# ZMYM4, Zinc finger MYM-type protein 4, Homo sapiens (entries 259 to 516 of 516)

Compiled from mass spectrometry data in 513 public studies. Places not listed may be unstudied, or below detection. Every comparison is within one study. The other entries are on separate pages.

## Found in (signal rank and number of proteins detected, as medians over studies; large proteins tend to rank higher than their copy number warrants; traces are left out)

  BE(2)-C cells [#4000 of 7400 (1 study)]
  mammary xenograft tumor (Homo sapiens with Mus musculus) [#4300 of 8100 (1 study)]
  adrenal gland [#4000 of 6900 (2 studies, 3700 to 4300)]
  peripheral blood leukemia cells [#3600 of 5600 (2 studies, 3500 to 3700)]
  ovarian tumor [#4100 of 7300 (3 studies, 3200 to 4500)]
  HMC3 cells [#4300 of 8100 (2 studies, 4100 to 4500)]
  Calu-3 cells (Homo sapiens with Severe acute respiratory syndrome coronavirus 2) [#4100 of 7400 (3 studies, 2400 to 4200)]
  anterior lens capsule [#3600 of 5500 (1 study)]
  Ramos cells [#4000 of 6700 (2 studies, 3700 to 4300)]
  iPSC-derived endothelial cells [#4000 of 6700 (1 study)]
  Calu-3 cells [#4200 of 7400 (2 studies, 4000 to 4400)]
  A-498 cells [#4200 of 7400 (1 study)]
  gastric cancer cell lines [#4200 of 7500 (1 study)]
  dermal fibroblasts [#3700 of 5900 (1 study)]
  brain endothelial cells [#4500 of 8500 (1 study)]
  OV81.2 cells [#4100 of 7200 (1 study)]
  JeKo-1 cells [#3600 of 5500 (1 study)]
  BT-474 cells [#3800 of 6100 (3 studies, 1600 to 5100)]
  SW480 cells [#4000 of 6800 (4 studies, 3400 to 4800)]
  PC-3 cells [#4200 of 7200 (6 studies, 3000 to 4400)]
  KM12 cells [#4000 of 6700 (1 study)]
  HepG2 cells [#4400 of 8000 (8 studies, middle half 3500 to 4900)]
  IMR-90 cells [#4300 of 7500 (1 study)]
  pericytes (Homo sapiens with Severe acute respiratory syndrome coronavirus 2) [#4000 of 6500 (1 study)]
  pericytes [#4000 of 6500 (1 study)]
  HUVEC [#4300 of 7500 (4 studies, 4000 to 4600)]
  lymphoma cell lines [#4800 of 9100 (1 study)]
  liver sinusoidal endothelial cells [#4200 of 6800 (1 study)]
  Panc 10.05 cells [#3700 of 5500 (1 study)]
  NCI-H660 cells [#4900 of 9500 (1 study)]
  differentiated neural progenitor cells [#3900 of 5900 (1 study)]
  pericytes (Homo sapiens with Human immunodeficiency virus 1 with Severe acute respiratory syndrome coronavirus 2) [#4100 of 6500 (1 study)]
  A549 cells (Homo sapiens with Simian adenovirus Y25 with Severe acute respiratory syndrome coronavirus 2) [#4100 of 6400 (1 study)]
  MFM223 and MDA-MB-231 cells [#4200 of 6900 (1 study)]
  A549-ACE2 cells [#4000 of 6300 (1 study)]
  A549-ACE2 cells (Homo sapiens with Severe acute respiratory syndrome coronavirus 2) [#4100 of 6300 (1 study)]
  SKOV3-IP1 cells [#4100 of 6300 (1 study)]
  peripheral blood mononuclear cells [#3900 of 5900 (1 study)]
  PSN1 cells [#4800 of 8900 (1 study)]
  skin tumor [#4100 of 6500 (1 study)]
  U-87 MG cells [#4600 of 7900 (2 studies, 3900 to 5300)]
  Caco-2 cells (Homo sapiens with Severe acute respiratory syndrome coronavirus 2) [#4500 of 7400 (1 study)]
  leukemic stem/progenitor cells [#4600 of 7800 (1 study)]
  SK-MEL-2 cells [#4700 of 8000 (1 study)]
  RCC4 cells [#4200 of 6300 (1 study)]
  iPSC-derived neurons [#4700 of 8100 (3 studies, 3100 to 4800)]
  aortic endothelial cells [#4900 of 8600 (1 study)]
  DKFZ-BT66 cells [#4000 of 5700 (1 study)]
  HFFF-TERT fibroblasts (Homo sapiens with human cytomegalovirus) [#4000 of 5800 (1 study)]
  lung endothelial cells [#4900 of 8500 (1 study)]
  kidney endothelial cells [#5000 of 8500 (1 study)]
  NCI-H2030 cells [#4800 of 7900 (1 study)]
  liver endothelial cells [#5000 of 8400 (1 study)]
  NCI-H1975 cells [#4800 of 7900 (1 study)]
  KM12C cells [#4500 of 6800 (1 study)]
  colon organoids [#4700 of 7500 (1 study)]
  prostate cancer organoids [#4600 of 7100 (1 study)]
  H441 cells [#4800 of 7700 (2 studies, 4500 to 5200)]
  cardiac endothelial cells [#5100 of 8400 (1 study)]
  WM239A cells [#4700 of 7200 (1 study)]
  blood outgrowth endothelial cells [#5100 of 8300 (1 study)]
  SK-MEL-147 cells [#5100 of 8000 (1 study)]
  synovial membrane [#4700 of 7000 (1 study)]
  melanoma cells [#4900 of 7400 (1 study)]
  iPSC-derived macrophages [#5600 of 9100 (1 study)]
  HMy2.C1R cells [#5400 of 7700 (1 study)]
  SW1463 cells [#5900 of 8600 (1 study)]

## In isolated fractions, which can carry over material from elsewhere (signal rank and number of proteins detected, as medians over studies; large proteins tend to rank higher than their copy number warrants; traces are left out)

  RPE1 cells, chromatin [#180 of 4600 (1 study)]
  HEK293F cells, nucleus [#350 of 5100 (1 study)]
  HEK293 cells, chromatin [#440 of 4500 (1 study)]
  Huh7 cells, nucleus [#520 of 4200 (1 study)]
  HEK293T cells, FUS droplets [#530 of 2400 (1 study)]
  HEK293 cells, polysome fractions 11-20 [#650 of 2300 (1 study)]
  fibroblasts, nucleus [#1200 of 6600 (1 study)]
  fibroblasts, nucleus (Homo sapiens with Murine respirovirus) [#1300 of 6600 (1 study)]
  HEK293 cells, Sarkosyl-soluble fraction [#900 of 3300 (1 study)]
  HEK293 cells, polysome fractions 9-10 [#860 of 2900 (1 study)]
  KBM-7 cells, chromatin [#930 of 3200 (1 study)]
  HEK293 cells, nucleoplasm [#1100 of 3700 (2 studies, 1000 to 1100)]
  foreskin fibroblasts, nucleus [#1300 of 4500 (1 study)]
  HEK293T cells, microsomes [#1500 of 5600 (1 study)]

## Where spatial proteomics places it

  nucleus [NCI-H1568 cells, NCI-H1975 cells, NCI-H2009 cells, NCI-H727 cells, HEK293 cells, iNeurons]
  chromatin [U2OS cells, A549 cells]

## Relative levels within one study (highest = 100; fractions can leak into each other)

  HCC1187 cells 100, HCC70 cells 65, BT-549 cells 58, HCC1569 cells 49, down to LCC2 cells 41
  embryoid bodies 100, induced pluripotent stem cells 80, foreskin fibroblasts 35
  induced pluripotent stem cells 100, HT-29 cells 49, RKO cells 45
  embryoid bodies 100, embryonic stem cells 98, foreskin fibroblasts 52
  RS4;11 cells cell surface 100, KOPN-8 cells cell surface 42, REH cells cell surface 41, BV-173 cells cell surface 29, down to BEL-1 cells cell surface 21
  SET-2 cells 100, HEL92.1.7 cells 83, MM6 cells 79, OCI-AML2 cells 77, down to SD-1 cells 20
  REH cells 100, 697 cells 84, MOLT-14 cells 83, RCH-ACV cells 82, down to TALL-104 cells 40
  induced pluripotent stem cells 100, iPSC-derived endothelial cells 16, HUVEC 16
  HEK293T cells 100, HCT116 cells 69, U2OS cells 61, RPE1 cells 50
  PANC-1 cells 100, MIA PaCa-2 cells 95, SW1990 cells 78, HPAC cells 70, down to Panc 10.05 cells 53
  LNCaP cells 100, HEK293 cells 68, U2OS cells 58, K562 cells 56, down to HepG2 cells 7
  fractions of neural stem cells: nucleus 100, whole 33, cytosol 15
  fractions of HEK293T cells: whole 100, microsomes 50, SEC61b-positive ER membrane vesicles 40

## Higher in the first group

  22Rv1 prostate cancer cells vs benign RWPE-1 cells, both in MEM [human 22Rv1 prostate cancer cells vs human RWPE-1 benign prostate epithelial cells]: 2.7x (n=3)
  nsp15 H235A EndoU mutant vs wild-type SARS-CoV-2 (72 h) [human stem cell-derived lung alveolar type II epithelial cells]: quantified only in H235A 72h (n=3)
  nsp15 K290A EndoU mutant vs wild-type SARS-CoV-2 (72 h) [human stem cell-derived lung alveolar type II epithelial cells]: quantified only in K290A 72h (n=3)
  polychromatophilic stage vs late basophilic stage [FACS-sorted erythroid cells from in vitro differentiation of human CD34+ hematopoietic stem and progenitor cells]: 3.7x (n=4)
  orthochromatic stage vs polychromatophilic stage [FACS-sorted erythroid cells from in vitro differentiation of human CD34+ hematopoietic stem and progenitor cells]: 8.8x (n=4)
  heat shock vs control [crude chromatin fraction of human HEK293 cells]: 1.7x (n=3)
  25 µM mitragynine (24 h) vs DMSO vehicle [human HT-29 colorectal adenocarcinoma cells]: 1.8x (n=5)
  50 µM mitragynine (24 h) vs DMSO vehicle [human HT-29 colorectal adenocarcinoma cells]: 2x (n=5)
  iPSC 201B7 vs parental dermal fibroblasts [human induced pluripotent stem cells 201B7 vs human dermal fibroblasts HDF1388 in culture]: 3.1x (n=3)
  10-fold excess cysteine vs complete medium (24 h) [human K562 cells]: 1.7x (n=4)
  LNCaP prostate cancer cells vs benign RWPE-1 cells, both in MEM [human LNCaP prostate cancer cells vs human RWPE-1 benign prostate epithelial cells]: 2.4x (n=3)
  large cell neuroendocrine carcinoma vs adenocarcinoma [early-stage non-small cell lung cancer tumours]: 1.5x (n=10)
  day 21 neural stem cells vs day 0 iPSCs [3D neural stem cell spheroids derived from human SBAD2 iPSCs by neural induction vs human SBAD2 induced pluripotent stem cells]: 1.6x (n=5)
  PC3 prostate cancer cells vs benign RWPE-1 cells, both in MEM [human PC3 prostate cancer cells vs human RWPE-1 benign prostate epithelial cells]: 2.5x (n=3)
  MVA infection (12 h) vs mock-infected (12 h) [PMA-differentiated human THP-1 macrophages]: 1.5x (n=2)
  MVA infection with cytosine arabinoside (12 h) vs mock-infected (12 h) [PMA-differentiated human THP-1 macrophages]: 1.5x (n=2)

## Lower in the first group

  PeS-9 (4 µM, 48 h) vs DMSO vehicle [human 22Rv1 prostate cancer cells]: quantified only in DMSO 48 h (n=3)
  CR-1-31-B (10 nM, 36 h) vs DMSO [BRAF-inhibitor-resistant human A375R melanoma cells selected with PLX4032]: 1.7x (n=4)
  bleomycin (60 ug/mL, 72 h) vs DMSO control [human A549 lung adenocarcinoma cells]: 1.5x (n=5)
  osteogenic induction for 14 days vs growth medium (day 0), mock control cells [human ASC/TERT1 adipose-derived mesenchymal stem cells carrying an empty vector]: 1.6x (n=3)
  day 120 vs day 0 of differentiation [human cerebral organoids derived from stem cells]: 1.4x (n=4)
  differentiated cells vs stem cells [differentiated epithelial cells of human colon organoids grown in vitro vs stem cells of human colon organoids grown in vitro]: 1.7x (n=3)
  cortical organoids (IDMA medium) vs undifferentiated iPSCs [10-week cortical organoids differentiated from human induced pluripotent stem cells vs human induced pluripotent stem cells (UCLiOO017-A-1 line)]: 5.1x (n=3)
  cortical organoids (BrainPhys medium) vs undifferentiated iPSCs [10-week cortical organoids differentiated from human induced pluripotent stem cells vs human induced pluripotent stem cells (UCLiOO017-A-1 line)]: 13x (n=3)
  60 days of differentiation vs undifferentiated stem cells [human neocortex-derived neuroepithelial stem cell cultures]: 2.2x (n=3)
  90 days of differentiation vs undifferentiated stem cells [human neocortex-derived neuroepithelial stem cell cultures]: 2x (n=3)
  120 days of differentiation vs undifferentiated stem cells [human neocortex-derived neuroepithelial stem cell cultures]: 1.9x (n=2)
  embryoid body differentiation vs undifferentiated stem cells [embryoid bodies differentiated from human HS980 embryonic stem cells vs human HS980 embryonic stem cells]: 1.3x (n=3)
  hypoxia (1% O2, 1 week) vs normoxia (21% O2) [human HEK293 wild-type cells]: 1.6x (n=3)
  cysteine-free medium vs complete medium (24 h) [human HEK293T cells]: 1.6x (n=4)
  MG132 vs DMSO in cysteine-free medium [human HEK293T cells]: 1.8x (n=4)
  MLN4924 vs DMSO in cysteine-free medium [human HEK293T cells]: 1.6x (n=4)
  Inflachromene (5 days) vs untreated [proliferative early-passage human IMR90 lung fibroblasts]: 1.5x (n=3)
  DMAG-17 (3 days) vs untreated [proliferative early-passage human IMR90 lung fibroblasts]: 2.5x (n=3)
  induced hepatocytes vs iPSCs, both control [induced hepatocytes differentiated from human iPSCs in culture vs human induced pluripotent stem cells]: 3.4x (n=5)
  Ngn2-induced neurons (18 days) vs hiPSCs [human hiPSC-derived Ngn2-induced neurons vs human hiPSCs]: 1.7x (n=2)
  day 8 vs day 0 of neuronal differentiation [H9 human embryonic stem cells differentiating into induced neurons by NGN2 induction]: 1.4x (n=2)
  day 10 vs day 0 of neuronal differentiation [H9 human embryonic stem cells differentiating into induced neurons by NGN2 induction]: 1.5x (n=2)
  day 12 vs day 0 of neuronal differentiation [H9 human embryonic stem cells differentiating into induced neurons by NGN2 induction]: 1.5x (n=2)
  day 7 of neuronal induction vs undifferentiated iPSCs [human iPSC-derived cells carrying doxycycline-inducible NGN2, cultured feeder-free]: 2.2x (n=3)
  day 14 of neuronal induction vs undifferentiated iPSCs [human iPSC-derived cells carrying doxycycline-inducible NGN2, cultured feeder-free]: 1.8x (n=3)
  day 60 vs day 5 of maturation, wild type [human iPSC-derived cardiomyocytes]: 15x (n=3)
  day 60 vs day 5 of maturation, cTnC D65A mutant [human iPSC-derived cardiomyocytes]: 20x (n=3)
  iPSC-derived endothelial cells (day 21) vs undifferentiated iPSCs [human iPSC-derived endothelial cells vs human induced pluripotent stem cells]: 5.4x (n=3)
  day 17 of differentiation vs day 0 [human induced pluripotent stem cells differentiated into keratinocytes in culture]: 2.2x (n=5)
  day 10 of neuronal differentiation vs undifferentiated iPSCs [human KOLF2.1J iPSCs differentiated into neurons in culture]: 2.1x (n=5)
  day 14 of neuronal differentiation vs undifferentiated iPSCs [human KOLF2.1J iPSCs differentiated into neurons in culture]: 2.8x (n=5)
  day 21 of neuronal differentiation vs undifferentiated iPSCs [human KOLF2.1J iPSCs differentiated into neurons in culture]: 2.7x (n=5)
  day 28 of neuronal differentiation vs undifferentiated iPSCs [human KOLF2.1J iPSCs differentiated into neurons in culture]: 4.2x (n=5)
  day 13 of differentiation vs day 0 iPSCs [human Ff-I01 iPSCs differentiated into hepatocyte-like cells in 2D culture]: 1.6x (n=3)
  day 17 of differentiation vs day 0 iPSCs [human Ff-I01 iPSCs differentiated into hepatocyte-like cells in 2D culture]: 2.9x (n=2)
  day 21 of differentiation vs day 0 iPSCs [human Ff-I01 iPSCs differentiated into hepatocyte-like cells in 2D culture]: 3.9x (n=3)
  apical-out suspension culture vs Matrigel culture, both in differentiation medium for 6 days [human jejunal enteroids derived from adult stem cells]: 2.6x (n=4)
  heat shock (0 h recovery) vs mock shock [NP-40-soluble proteins of human K562 cells]: 2.2x (n=3)
  heat shock (1 h recovery) vs mock shock [NP-40-soluble proteins of human K562 cells]: 2x (n=3)
  heat shock (2 h recovery) vs mock shock [NP-40-soluble proteins of human K562 cells]: 1.8x (n=3)
  heat shock (3 h recovery) vs mock shock [NP-40-soluble proteins of human K562 cells]: 1.6x (n=3)
  hypoxia (1% O2, 48 h) vs normoxia at day 20 [iPSC-derived kidney organoids at day 20 of differentiation]: 1.7x (n=4)
  10 nM R1881 vs ethanol vehicle [human LNCaP cells grown in charcoal-stripped serum medium]: 1.7x (n=3)
  compound T (48 h) vs DMSO [human LNCaP cells]: 1.6x (n=3)
  CD44 siRNA knockdown vs control [human MDA-MB-231 breast cancer cells]: 1.3x (n=3)
  palbociclib (7 days) vs DMSO, in serum-containing medium [human MDA-MB-231 breast cancer cells]: 1.5x (n=2)
  palbociclib (7 days) vs DMSO, serum-free medium for the last 24 h [human MDA-MB-231 breast cancer cells]: 1.5x (n=3)
  day 59 duct-like organoids vs day 13 pancreatic progenitors [pancreatic cells differentiated in vitro from human embryonic stem cell line HUES8]: 1.8x (n=3)
  day 18 vs day 0 of neuronal induction, 2D culture [human ReNcell neural stem cells differentiated into neurons]: 1.4x (n=2)
  10 µM TBBPA vs DMSO (8 days) [in vitro differentiated human SGBS adipocytes]: 1.6x (n=4)
  retinoic acid (7 days) vs vehicle [human SH-SY5Y neuroblastoma cells]: quantified only in vehicle 7 d (n=3)
  differentiation for 10 days vs undifferentiated, wild type [human SH-SY5Y neuroblastoma cells]: 1.5x (n=3)
  10-fold excess cysteine vs complete medium (24 h) [human SKBR3 cells]: 1.5x (n=3)
  MZ1-resistant vs parental [human SUM159 breast cancer cells]: 1.6x (n=4)
  acidic pH 6.4 vs pH 7.4, both in hypoxia [human SW1222 colorectal cancer cells]: 1.6x (n=3)
  day 60 vs day 40 [intact dorsal forebrain-enriched telencephalic organoids grown from human H9 embryonic stem cells]: 1.4x (n=3)
  PMA-differentiated M0 macrophages vs undifferentiated THP-1 monocytes [PMA-differentiated human THP-1 macrophages vs human THP-1 cells]: 2x (n=3)
  EL133 vs DMSO [human U2OS cells]: 1.7x (n=4)
  etoposide-resistant WERI-ETOR vs parental WERI-RB1 [human WERI-RB1 retinoblastoma cells]: 1.7x (n=5)
  aging vs control [human WI-38 fibroblast cells]: 2x

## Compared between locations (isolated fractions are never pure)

  blood outgrowth endothelial cells vs umbilical vein endothelial cells, both untreated [Homo sapiens]: 1.5x lower (n=3)
  nucleus vs cytosol, resting cells [Homo sapiens CD4+ T cells]: 6.7x higher (n=3)
  nucleus vs cytoplasm in mock-infected cells [Homo sapiens cultured cells]: 83x higher (n=4)
  FOXJ1-positive vs FOXJ1-negative epithelium [laser-microdissected epithelial cells from human fallopian tube lesions and high-grade serous carcinoma]: 1.5x lower (n=25)
  fibroblasts vs iPSCs [Homo sapiens]: 2.2x lower (n=3)
  foreskin fibroblasts vs H9 embryonic stem cells [Homo sapiens]: 1.9x lower (n=3)
  foreskin fibroblasts vs HS980 embryonic stem cells [Homo sapiens]: 1.5x lower (n=3)
  nuclear vs cytoplasmic fraction, mock-infected [Homo sapiens foreskin fibroblasts]: quantified only in Nucleus mock (n=3)
  nuclear fraction vs cytoplasmic fraction [Homo sapiens HEK293F cells]: quantified only in nucleus input (n=4)
  microsomes vs cell lysate [human HEK293T cells expressing cleavable epitope-tagged REEP5]: 1.5x lower (n=3)
  microsomes vs cell lysate [human HEK293T cells expressing cleavable epitope-tagged SEC61b]: 1.9x lower (n=3)
  HT-29 cells vs iPSCs [Homo sapiens]: 2x lower (n=3)
  HUVECs vs iPSCs [Homo sapiens]: 6.4x lower (n=3)
  nucleus vs whole cell input [human neural stem cells]: 3x higher (n=4)
  nucleus vs cytosol [human neural stem cells]: 5.8x higher (n=4)
  hSYN1::dTomato+ neurons vs SOX2::EGFP+ progenitors at day 90 [Homo sapiens]: 1.3x lower (n=3)
  RKO cells vs iPSCs [Homo sapiens]: 2.2x lower (n=3)
  RS4;11 B-ALL cells vs EBV B lymphoblastoid cells [Homo sapiens cell surface]: 4.1x higher (n=3)

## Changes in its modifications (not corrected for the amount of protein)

  K1438 acetylation (Q5VZL5): HDAC3 knockout with catalytically inactive HDAC3 vs wild type [human HAP1 cells]: 1.7x higher (n=3)
  K474 acetylation (Q5VZL5): HDAC3 knockout with catalytically inactive HDAC3 vs wild type [human HAP1 cells]: 1.5x higher (n=3)
  K704 acetylation (Q5VZL5): HDAC3 knockout with catalytically inactive HDAC3 vs wild type [human HAP1 cells]: 1.4x higher (n=3)
  K749 acetylation (Q5VZL5): HDAC3 knockout with catalytically inactive HDAC3 vs wild type [human HAP1 cells]: 1.3x higher (n=3)
  K761 acetylation (Q5VZL5): HDAC3 knockout with catalytically inactive HDAC3 vs wild type [human HAP1 cells]: 1.4x higher (n=3)
  S1030 phosphorylation (Q5VZL5): 4 days vs 0 min of differentiation [human pluripotent stem cells differentiating into cerebral organoids]: 1.4x higher (n=4)
  S104 phosphorylation (Q5VZL5): cisplatin for 24 h vs untreated, V5 control cells [human OVCAR5 ovarian cancer cells]: 2.9x higher (n=4)
  S1064 phosphorylation (Q5VZL5): SARS-CoV-2 infection (24 h) vs mock [human A549-ACE2 cells]: 3.4x higher (n=3)
  S1064 phosphorylation (Q5VZL5): vvDD-IL2 vaccinia virus infection vs mock [human PANC-1 pancreatic carcinoma cells]: 1.4x higher (n=4)
  S1068 phosphorylation (Q5VZL5): vvDD-IL2 vaccinia virus infection vs mock [human PANC-1 pancreatic carcinoma cells]: 2.2x higher (n=4)
  S1071 phosphorylation (Q5VZL5): vvDD-IL2 vaccinia virus infection vs mock [human PANC-1 pancreatic carcinoma cells]: 1.5x higher (n=4)
  S1071 phosphorylation (Q5VZL5): 4 days vs 0 min of differentiation [human pluripotent stem cells differentiating into cerebral organoids]: 1.4x higher (n=4)
  S1071 phosphorylation (Q5VZL5): ionizing irradiation vs untreated, urea lysis [human U2OS osteosarcoma cells]: 4.3x higher (n=3)
  S1181 phosphorylation (Q5VZL5): 30 min anti-IgM stimulation vs unstimulated, both with DMSO solvent [human BL-2 Burkitt lymphoma cells]: 1.8x higher (n=2)
  S1181 phosphorylation (Q5VZL5): 10% serum (10 min) vs untreated [human BT-474 cells]: 12x higher (n=4)
  S1181 phosphorylation (Q5VZL5): 10% serum (10 min) vs untreated [human cardiac myocytes (HCM) in culture]: 8.3x higher (n=4)
  S1181 phosphorylation (Q5VZL5): VEGFA (15 min) vs untreated [human coronary artery endothelial cells in culture]: quantified only in VEGFA 15 min (n=4)
  S1181 phosphorylation (Q5VZL5): bFGF (50 ng/ml, 5 min) vs PBS, both with DMSO pretreatment [human D425 medulloblastoma cells]: 1.7x higher (n=3)
  S1181 phosphorylation (Q5VZL5): 10% serum (10 min) vs untreated [human DLD-1 cells]: 16x higher (n=4)
  S1181 phosphorylation (Q5VZL5): 10% serum (10 min) vs untreated [human HaCaT cells]: 19x higher (n=4)
  S1181 phosphorylation (Q5VZL5): glucagon vs vehicle [human hepatocellular carcinoma cells, phosphopeptide-enriched]: 10x higher (n=4)
  S1181 phosphorylation (Q5VZL5): EGF 5 nM (10 min) vs unstimulated in TAMR cells [human MCF7 breast cancer cells]: 5.4x higher (n=3)
  S1181 phosphorylation (Q5VZL5): 10% serum (10 min) vs untreated [human ML-1 cells]: 7.7x higher (n=4)
  S1181 phosphorylation (Q5VZL5): cisplatin for 24 h vs untreated, V5-CT45 cells [human OVCAR5 ovarian cancer cells]: 2.7x lower (n=4)
  S1181 phosphorylation (Q5VZL5): 2 µM rosiglitazone vs solvent control [differentiated human SGBS adipocytes at day 12]: 1.8x higher (n=4)
  S1181 phosphorylation (Q5VZL5): differentiated adipocytes (solvent) vs preadipocytes [differentiated human SGBS adipocytes at day 12 vs human SGBS preadipocytes]: 2.4x lower (n=4)
  S1181 phosphorylation (Q5VZL5): 1Ins analog (10 nM, 15 min) vs unstimulated [human SH-SY5Y neuroblastoma cells, serum-starved for 4 h]: 2.3x higher (n=6)
  S1181 phosphorylation (Q5VZL5): SCF (8 min) vs untreated [human skin-derived mast cells cultured from skin]: 5.2x higher (n=3)
  S1181 phosphorylation (Q5VZL5): SCF (30 min) vs untreated [human skin-derived mast cells cultured from skin]: 4.3x higher (n=3)
  S1181 phosphorylation (Q5VZL5): SCF (8 min) vs untreated [human skin-derived mast cells cultured from foreskin tissue]: 5.2x higher (n=3)
  S1181 phosphorylation (Q5VZL5): SCF (30 min) vs untreated [human skin-derived mast cells cultured from foreskin tissue]: 4.3x higher (n=3)
  S1181 phosphorylation (Q5VZL5): LB-100 (4 µM, 12 h) vs untreated [human SW-480 colorectal adenocarcinoma cells]: quantified only in LB-100 (n=4)
  S1241 phosphorylation (Q5VZL5): 10% serum (10 min) vs untreated [human BT-474 cells]: 1.5x lower (n=4)
  S1241 phosphorylation (Q5VZL5): 10% serum (10 min) vs untreated [human cardiac myocytes (HCM) in culture]: 1.5x lower (n=4)
  S1241 phosphorylation (Q5VZL5): 10% serum (10 min) vs untreated [human DLD-1 cells]: 1.6x lower (n=4)
  S1539 phosphorylation (Q5VZL5): doxycycline-induced KRAS G12D vs vehicle [human iPSC-derived alveolar epithelial type 2 cells carrying doxycycline-inducible KRAS G12D]: 1.4x lower (n=4)
  S1542 phosphorylation (Q5VZL5): DYRK1B-SFB overexpression (doxycycline, 36 h) vs DYRK1B control line [human RPE1 epithelial cells]: 1.6x higher (n=2)
  S1542 and/or S1547 phosphorylation (Q5VZL5): USP7 inhibitor (2 h) vs untreated [human retinal pigment epithelial cells]: 1.5x lower (n=3)
  S1542 and/or S1547 phosphorylation (Q5VZL5): USP7 inhibitor (4 h) vs untreated [human retinal pigment epithelial cells]: 1.6x lower (n=2)
  S1542 and/or S1547 phosphorylation (Q5VZL5): okadaic acid vs untreated [human retinal pigment epithelial cells]: 1.5x lower (n=3)
  S1542 and/or S1547 phosphorylation (Q5VZL5): LB-100 (4 µM, 12 h) vs untreated [human SW-480 colorectal adenocarcinoma cells]: 1.6x lower (n=4)
  S1547 phosphorylation (Q5VZL5): DYRK1A(WT)-SFB overexpression vs parental [human RPE-1 retinal pigment epithelial cells]: 1.5x higher (n=4)
  S1547 phosphorylation (Q5VZL5): kinase-dead DYRK1A(K188R)-SFB vs wild-type DYRK1A-SFB overexpression [human RPE-1 retinal pigment epithelial cells]: 1.5x lower (n=4)
  S162 phosphorylation (Q5VZL5): USP7 inhibitor (2 h) vs untreated [human retinal pigment epithelial cells]: 1.4x higher (n=3)
  S162 phosphorylation (Q5VZL5): USP7 inhibitor (4 h) vs untreated [human retinal pigment epithelial cells]: 1.4x higher (n=2)
  S162 phosphorylation (Q5VZL5): okadaic acid vs untreated [human retinal pigment epithelial cells]: 2.2x higher (n=3)
  S162 phosphorylation (Q5VZL5): ionizing irradiation vs untreated, urea lysis [human U2OS osteosarcoma cells]: 2.4x higher (n=3)
  S162 phosphorylation (Q5VZL5): ionizing irradiation vs untreated, RNA-Bee lysis [human U2OS osteosarcoma cells]: 2.7x higher (n=3)
  S242 phosphorylation (Q5VZL5): 10% serum (10 min) vs untreated [human cardiac myocytes (HCM) in culture]: 9.4x higher (n=4)
  S242 phosphorylation (Q5VZL5): 10% serum (10 min) vs untreated [human HaCaT cells]: 88x higher (n=4)
  S242 phosphorylation (Q5VZL5): 10% serum (10 min) vs untreated [human ML-1 cells]: 3.6x higher (n=4)
  S242 phosphorylation (Q5VZL5): USP7 inhibitor (2 h) vs untreated [human retinal pigment epithelial cells]: 1.5x lower (n=3)
  S242 phosphorylation (Q5VZL5): USP7 inhibitor (4 h) vs untreated [human retinal pigment epithelial cells]: 1.5x lower (n=2)
  S242 phosphorylation (Q5VZL5): DYRK1A(WT)-SFB overexpression vs parental [human RPE-1 retinal pigment epithelial cells]: 1.5x lower (n=4)
  S242 phosphorylation (Q5VZL5): 8 days vs 0 min of differentiation [human pluripotent stem cells differentiating into cerebral organoids]: 1.3x lower (n=4)
  S306 phosphorylation (Q5VZL5): 10% serum (10 min) vs untreated [human cardiac myocytes (HCM) in culture]: 1.5x lower (n=4)
  T107 phosphorylation (Q5VZL5): cisplatin for 24 h vs untreated, V5-CT45 cells [human OVCAR5 ovarian cancer cells]: 1.5x higher (n=4)
  T1070 phosphorylation (Q5VZL5): vvDD-IL2 vaccinia virus infection vs mock [human PANC-1 pancreatic carcinoma cells]: 1.9x higher (n=4)
  T118 phosphorylation (Q5VZL5): okadaic acid vs untreated [human retinal pigment epithelial cells]: 2.4x higher (n=3)
  T118 phosphorylation (Q5VZL5): differentiated adipocytes (solvent) vs preadipocytes [differentiated human SGBS adipocytes at day 12 vs human SGBS preadipocytes]: 1.7x lower (n=4)
  T217 phosphorylation (Q5VZL5): 10% serum (10 min) vs untreated [human BT-474 cells]: 1.6x higher (n=4)
  T217 phosphorylation (Q5VZL5): 10% serum (10 min) vs untreated [human cardiac myocytes (HCM) in culture]: 2.6x higher (n=4)
  T217 phosphorylation (Q5VZL5): 10% serum (10 min) vs untreated [human DLD-1 cells]: 1.6x higher (n=4)
  T217 phosphorylation (Q5VZL5): Salmonella infection (30 min) vs uninfected [human HCT116 cells]: 2.4x higher (n=3)
  T217 phosphorylation (Q5VZL5): Salmonella infection for 2 h vs 30 min [human HCT116 cells]: 1.7x lower (n=3)
  T217 phosphorylation (Q5VZL5): 10% serum (10 min) vs untreated [human ML-1 cells]: 1.9x higher (n=4)
  T217 phosphorylation (Q5VZL5): DYRK1A(WT)-SFB overexpression vs parental [human RPE-1 retinal pigment epithelial cells]: 1.6x lower (n=4)
  T217 phosphorylation (Q5VZL5): kinase-dead DYRK1A(K188R)-SFB vs wild-type DYRK1A-SFB overexpression [human RPE-1 retinal pigment epithelial cells]: 1.6x higher (n=4)